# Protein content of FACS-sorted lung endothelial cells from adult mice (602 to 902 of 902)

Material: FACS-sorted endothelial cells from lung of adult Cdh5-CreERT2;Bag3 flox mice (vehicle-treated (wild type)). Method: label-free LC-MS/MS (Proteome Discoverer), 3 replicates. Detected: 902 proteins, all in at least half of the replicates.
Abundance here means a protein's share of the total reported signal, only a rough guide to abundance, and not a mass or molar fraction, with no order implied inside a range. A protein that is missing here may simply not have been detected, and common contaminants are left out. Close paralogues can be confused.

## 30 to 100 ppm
Acly; Acsl1; Adipoq; Afap1l1; Afdn; Ahcyl2; Ak2; Ak3; Anp32e; Api5; Apob; Arf6; Arhgef7; Arrb1.
Atp5pb; Bclaf1; Blmh; Ca3; Capn1; Cavin3; Ccar2; Cct5; Cdh13; Cenpv; Cers2; Ces1d; Chchd3; Chd4.
Chil4; Cisd1; Ckm; Clint1; Copb1; Cox5a; Cpt1a; Csnk2a1; Csnk2b; Dcps; Ddb1; Ddx1; Ddx21; Ddx23.
Dnajb11; Dstn; Dync1i2; Dync1li2; Dysf; Ech1; Echs1; Eif2s3x; Eif3a; Eif3b; Eif3f; Eml1; Eng; Eno3.
Enpp4; Eogt; Epb41; Eps15; Eps15l1; Erap1; Erg; Ero1a; Erp29; Esyt2; Etfdh; Ezr; Fabp4; Fermt2.
Flot2; G3bp1; Glg1; Glod4; Gm20521; Gm2663; Gpi; Gsdma; Gvin1; H1-3; Hdlbp; Hmox2; Hnrnph3; Hsd17b10.
Idh3b; Idh3g; Ifi47; Igtp; Ilf2; Impdh2; Irgm1; Itga2; Itpr3; Jcad; Kank3; Ktn1; Lama3; Lonp1.
Lta4h; Macf1; Manf; Mb; Mbd2; Mgll; Mogs; Mtdh; Mydgf; Myh10; Myh4; Myl3; Myl4; Myo18a.
Myo1b; Naca; Nap1l1; Nap1l4; Naxe; Ndufs3; Ndufs5; Nes; Nop56; Nucb2; Nup62; Ocln; Ostf1; Pa2g4.
Pak2; Pald1; Park7; Pcca; Pcyox1; Pdia5; Pdlim1; Pds5b; Pml; Ppp2cb; Prdx4; Prkar1a; Prpf31; Prpf40a.
Psmc3; Psmc4; Psmd1; Psmd14; Psmd5; Psme2; Ptgs1; Ptk2; Puf60; Pxn; Rab1b; Rbm39; Rcn1; Rhog.
Rnps1; Rprd1b; Rps3a; Ruvbl2; S100a10; Sarnp; Sdha; Sdhb; Sec11a; Sec14l3; Serpina3k; Serpinb9; Sf3a1; Sh3glb1.
Slc25a11; Slc25a24; Slc2a1; Slco2a1; Slfn5; Smarca2; Smarca5; Smarcd2; Smarce1; Snrnp70; Snrpa1; Sntb2; Snu13; Snx1.
Snx3; Sod2; Sorbs3; Spr; Sqor; Stat3; Stip1; Sts; Stx12; Stx7; Stxbp1; Suclg1; Sumo1; Synm.
Tcp1; Thrap3; Tm9sf3; Tmx3; Tomm70; Top2b; Tpd52l2; Tra2b; Tsn; Tspan8; Tuba4a; Twf2; Txndc12; Txndc5.
Txnl1; Ube2n; Ubtf; Uqcrq; Vapb; Vwa5a; Vwf.

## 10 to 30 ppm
Abcg2; Acad9; Acin1; Acsf2; Acsl5; Baz1b; Blvrb; Bmpr2; Bsg; Cand1; Copa; Cox5b-ps; Ctss; Cyp2f2; Dbi; Dock9; Dpep1; Eci2; Eppk1.
Fkbp9; Fubp3; Gbp7; Gsn; Hprt1; Idh1; Isg15; Ldhb; Lman2; M6pr; Maob; Me1; Mndal; Mtrex; Mycbp; Myh1; Myl2; Myl7; Nampt.
Ndufa10; Ndufa9; Ndufb3; Ndufs2; Ndufv1; Ndufv2; Nomo1; NP_032736; Nsfl1c; Nup155; Oat; Palm; Palmd; Pcyt1b; Pdxk; Pon3; Prpf6; Psip1; Psmb4.
Psmc5; Pspc1; Rab5a; Rars1; Sbds; Sf1; Sin3a; Slc3a2; Snap23; Sorbs2; Ssrp1; Swap70; Syne2; Tap1; Tap2; Tns2; Wasf2.

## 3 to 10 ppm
Adh1; Ap2a1; Cnp; Nos3; Oxct1; Pds5a; Rcc1; Slc4a1; Tnnt2.

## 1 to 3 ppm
Actn2.